## NUP160 (Nucleoporin 160) in Gallus gallus

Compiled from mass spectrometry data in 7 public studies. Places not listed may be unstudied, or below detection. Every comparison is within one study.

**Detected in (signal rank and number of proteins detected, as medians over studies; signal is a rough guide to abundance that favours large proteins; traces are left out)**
DT40 cells; rank 950 of 4100 (1 study)
midbrain; rank 1100 of 5800 (1 study)
chondrogenic micromass culture; rank 1800 of 5900 (1 study)
liver; rank 2300 of 5300 (1 study)
bursa of Fabricius (Gallus gallus with Reticuloendotheliosis virus); rank 2600 of 5600 (1 study)
brain; rank 3000 of 6300 (1 study)

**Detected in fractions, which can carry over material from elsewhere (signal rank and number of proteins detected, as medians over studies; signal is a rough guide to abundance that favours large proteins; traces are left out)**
DT40 cells, chromatin; rank 290 of 4200 (1 study)

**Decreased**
chondrogenic micromass cultures from chicken embryonic limb bud chondroprogenitor cells | day 15 vs day 1 of chondrogenic culture | 2x (n=3)
chondrogenic micromass cultures from chicken embryonic limb bud chondroprogenitor cells | day 6 vs day 1 of chondrogenic culture | 1.8x (n=3)

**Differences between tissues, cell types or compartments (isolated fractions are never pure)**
Gallus gallus embryo cells | migrasomes (collagen) vs cell body | 1.9x lower (n=3)
Gallus gallus embryo cells | migrasomes (trypsin) vs cell body | 1.9x lower (n=2)